Homo sapiens SLC43A3 Equilibrative nucleobase transporter 1 [Q8NBI5] (entries 1 to 152 of 305)

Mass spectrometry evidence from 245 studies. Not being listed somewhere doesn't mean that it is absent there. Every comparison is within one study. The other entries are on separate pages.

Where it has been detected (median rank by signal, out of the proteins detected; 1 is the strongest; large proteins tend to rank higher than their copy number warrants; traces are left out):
  blood — no. 380 of 3400 (1 study)
  temporal artery — no. 620 of 4200 (1 study)
  infected red blood cells (Plasmodium falciparum with Homo sapiens) — no. 430 of 1900 (1 study)
  occipital artery — no. 920 of 4200 (1 study)
  MelJuSo cells — no. 1200 of 6700 (1 study)
  MDA-MB-435 cells — no. 660 of 2000 (1 study)
  melanoma cells — no. 1400 of 7400 (1 study)
  U-87 MG cells — no. 1400 of 7400 (3 studies, 970 to 5100)
  CD8+ T cells — no. 990 of 2900 (1 study)
  PSN1 cells — no. 1800 of 8900 (1 study)
  BEAS-2B cells — no. 1500 of 5200 (2 studies, 1400 to 1500)
  MEG-01 cells — no. 1800 of 7400 (1 study)
  HL-60 cells — no. 1500 of 5500 (2 studies, 940 to 2100)
  hematopoietic stem cells — no. 1300 of 3500 (1 study)
  SK-MEL-2 cells — no. 1800 of 6600 (1 study)
  SK-MEL-147 cells — no. 2200 of 8000 (1 study)
  AML cells — no. 1800 of 5700 (2 studies, 1600 to 2100)
  MV4-11 cells — no. 2000 of 6700 (5 studies, 1200 to 3400)
  articular chondrocytes — no. 2100 of 7200 (1 study)
  H4 neuroglioma cells — no. 1500 of 3500 (1 study)
  3D bone model — no. 1500 of 3300 (1 study)
  imBMEP-A cells — no. 1500 of 3500 (1 study)
  CD4+ T cells — no. 2300 of 7700 (2 studies, 1500 to 3000)
  thoracic aorta — no. 2200 of 6800 (1 study)
  HLE-B3 cells — no. 1800 of 4600 (1 study)
  PEO1 cells — no. 2200 of 6300 (1 study)
  U1 cells (Homo sapiens with Human immunodeficiency virus 1) — no. 2300 of 6400 (1 study)
  A673 cells — no. 2300 of 6300 (1 study)
  SCC-25 cells — no. 1600 of 3300 (1 study)
  HFE145 cells — no. 1400 of 2400 (1 study)
  HEL cells — no. 2200 of 5500 (1 study)
  DAOY cells — no. 2300 of 5900 (2 studies, 1200 to 3400)
  K562 cells — no. 2500 of 6500 (14 studies, middle half 1300 to 3400)
  brain endothelial cells — no. 2800 of 8500 (1 study)
  LM2 cells — no. 2600 of 7100 (1 study)
  T cells — no. 2000 of 4200 (2 studies, 1900 to 2100)
  A431 cells — no. 2900 of 8000 (2 studies, 1700 to 4200)
  kidney endothelial cells — no. 3000 of 8500 (1 study)
  mesenchymal stem cells — no. 2600 of 6300 (1 study)
  giant cell tumor of bone cells — no. 2800 of 7000 (1 study)
  primary hepatocytes — no. 2500 of 5400 (2 studies, 2400 to 2500)
  iPSC-derived macrophages — no. 2800 of 7200 (2 studies, 2500 to 3200)
  RCC4 cells — no. 2700 of 6300 (1 study)
  SW620 cells — no. 2800 of 6800 (3 studies, 1300 to 3400)
  MCF10A cells — no. 2900 of 7200 (5 studies, 1500 to 4200)
  sonicate fluid — no. 1800 of 2700 (1 study)
  fibroblasts — no. 3000 of 7600 (1 study)
  SEM cells — no. 3100 of 8100 (1 study)
  MDA-MB-231 cells — no. 2400 of 4900 (17 studies, middle half 1600 to 3100)
  KG-1a cells — no. 2700 of 6000 (1 study)
  PLB-985 cells — no. 2700 of 5900 (1 study)
  SKM-1 cells — no. 2700 of 6000 (1 study)
  A375 cells — no. 3100 of 8000 (5 studies, 1700 to 5000)
  Kasumi-1 cells — no. 2000 of 3000 (1 study)
  OCI-AML3 cells — no. 2400 of 4300 (3 studies, 1700 to 4000)
  IMR-90 cells — no. 3200 of 7500 (1 study)
  LX-2 cells — no. 3100 of 7300 (2 studies, 2000 to 4300)
  lung endothelial cells — no. 3400 of 8500 (1 study)
  U937 cells — no. 2800 of 5800 (5 studies, 1700 to 4300)
  lymphoma cell lines — no. 3600 of 9100 (1 study)
  monocyte-derived macrophages — no. 2900 of 5800 (4 studies, 2400 to 3600)
  BLM cells — no. 3400 of 7700 (1 study)
  liver — no. 3000 of 5800 (6 studies, 1500 to 4800)
  heart — no. 2600 of 4400 (1 study)
  ovarian tumor — no. 3700 of 8900 (1 study)
  cardiac endothelial cells — no. 3600 of 8400 (1 study)
  aortic endothelial cells — no. 3100 of 6100 (2 studies, 2500 to 3700)
  SW1990 cells — no. 3300 of 7000 (1 study)
  SU.86.86 cells — no. 3600 of 7900 (1 study)
  SD-1 cells — no. 3000 of 5700 (1 study)
  CCRF-CEM cells — no. 2400 of 3600 (1 study)
  H441 cells — no. 3000 of 5500 (2 studies, 1600 to 4400)
  hepatocytes — no. 2900 of 5100 (1 study)
  umbilical vein endothelial cells — no. 3200 of 6200 (2 studies, 2700 to 3700)
  THP-1 macrophages — no. 2900 of 4900 (1 study)
  LPS141 cells — no. 3300 of 6600 (1 study)
  SK-MEL-239 cells — no. 2800 of 4700 (1 study)
  HT-1080 cells — no. 3900 of 8900 (1 study)
  Ramos cells — no. 3400 of 6700 (2 studies, 2500 to 4200)
  liver spheroids — no. 3200 of 5900 (1 study)
  liver sinusoidal endothelial cells — no. 3400 of 6800 (1 study)
  Jurkat cells — no. 3700 of 7500 (6 studies, 2500 to 5800)
  HSMM-C3 cells — no. 2700 of 4100 (1 study)
  macrophages — no. 2700 of 3900 (1 study)
  NB4 cells — no. 3300 of 6000 (1 study)
  BT-549 cells — no. 3600 of 7000 (3 studies, 2000 to 4800)
  UT-7 cells — no. 3300 of 5900 (1 study)
  ML-2 cells — no. 3300 of 5800 (1 study)
  OCI-AML2 cells — no. 3200 of 5200 (2 studies, 2300 to 4000)
  HEL92.1.7 cells — no. 3300 of 5800 (1 study)
  skin — no. 3000 of 4700 (2 studies, 2800 to 3200)
  osteosarcoma cells — no. 3700 of 7100 (1 study)
  THP-1 cells — no. 3500 of 6100 (7 studies, 1700 to 4100)
  HUVEC — no. 3800 of 7500 (4 studies, 3400 to 4500)
  HPNE cells — no. 3100 of 4900 (1 study)
  breast — no. 3800 of 7300 (1 study)
  KG-1 cells — no. 3500 of 6000 (1 study)
  RC-K8 cells — no. 3900 of 7800 (1 study)
  blood outgrowth endothelial cells — no. 4100 of 8300 (1 study)
  exocrine pancreas — no. 3700 of 6700 (1 study)
  iPSC-derived cardioids — no. 3100 of 4600 (1 study)
  placenta barrier model — no. 4000 of 7000 (1 study)
  MM6 cells — no. 3700 of 5900 (1 study)
  MIA PaCa-2 cells — no. 3400 of 4900 (1 study)
  THP-1 cells (Homo sapiens with Semliki Forest virus) — no. 3400 of 4900 (1 study)
  Hep3B2.1-7 cells — no. 4000 of 6600 (1 study)
  U2OS cells — no. 4800 of 9300 (2 studies, 2600 to 6900)
  endothelial colony forming cells — no. 4500 of 8300 (1 study)
  DKFZ-BT66 cells — no. 3700 of 5700 (1 study)
  bone marrow mesenchymal stem cells — no. 4100 of 7100 (1 study)
  RS4;11 cells — no. 3800 of 5800 (1 study)
  PL-21 cells — no. 3800 of 5700 (1 study)
  WM239A cells — no. 4200 of 7100 (1 study)
  pelvis bone marrow — no. 3700 of 5500 (1 study)
  liver endothelial cells — no. 4700 of 8400 (1 study)
  1BR3-hTERT cells — no. 4400 of 7400 (1 study)
  proximal tubular epithelial cells — no. 4100 of 6400 (1 study)
  pericytes (Homo sapiens with Human immunodeficiency virus 1 with Severe acute respiratory syndrome coronavirus 2) — no. 4100 of 6500 (1 study)
  SIG-M5 cells — no. 3900 of 5800 (1 study)
  pelvis — no. 3800 of 5400 (1 study)
  SET-2 cells — no. 4000 of 5900 (1 study)
  HCT116 cells — no. 4500 of 7400 (5 studies, 2200 to 4800)
  pericytes (Homo sapiens with Severe acute respiratory syndrome coronavirus 2) — no. 4200 of 6500 (1 study)
  peripheral blood mononuclear cells — no. 4200 of 6300 (1 study)
  Hs 578T cells — no. 4000 of 5800 (1 study)
  Mono-Mac-6 cells — no. 4100 of 6000 (1 study)
  HaCaT cells — no. 5100 of 9000 (2 studies)
  N/TERT-1 keratinocytes — no. 4500 of 6900 (1 study)
  pericytes — no. 4300 of 6500 (1 study)
  Huh7 cells — no. 4300 of 6200 (1 study)
  glioblastoma cells — no. 4600 of 7200 (3 studies, 3300 to 6500)
  SNU-423 cells — no. 4500 of 6600 (1 study)
  K029A cells — no. 4500 of 6600 (1 study)
  osteoblasts — no. 4700 of 7100 (1 study)
  foreskin fibroblasts — no. 4800 of 7200 (1 study)
  SW480 cells — no. 5200 of 8500 (2 studies, 4200 to 6200)
  pancreatic neuroendocrine neoplasm — no. 4700 of 7000 (1 study)
  OPM-2 cells — no. 5100 of 8100 (1 study)
  induced pluripotent stem cells — no. 5000 of 7300 (3 studies, 4700 to 5100)
  NALM-6 cells — no. 5300 of 8100 (1 study)
  Ewing sarcoma cells — no. 5000 of 7300 (1 study)
  NCI-H1975 cells — no. 5300 of 7900 (1 study)
  cultured cancer cells — no. 5500 of 8300 (1 study)
  embryoid bodies — no. 6200 of 9500 (1 study)
  COR-L24 cells — no. 5900 of 8500 (1 study)
  MDA-MB-468 cells — no. 7000 of 11000 (1 study)
  1321N1 cells — no. 7300 of 11000 (1 study)

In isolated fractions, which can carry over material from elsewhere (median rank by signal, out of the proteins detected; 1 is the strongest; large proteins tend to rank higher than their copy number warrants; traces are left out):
  SEM cells, cell surface — no. 34 of 2400 (1 study)
  SUP-B15 cells, cell surface — no. 74 of 2300 (1 study)
  BV-173 cells, cell surface — no. 84 of 2500 (1 study)
  myeloma cell lines, cell surface — no. 50 of 850 (1 study)
  REH cells, cell surface — no. 84 of 2300 (1 study)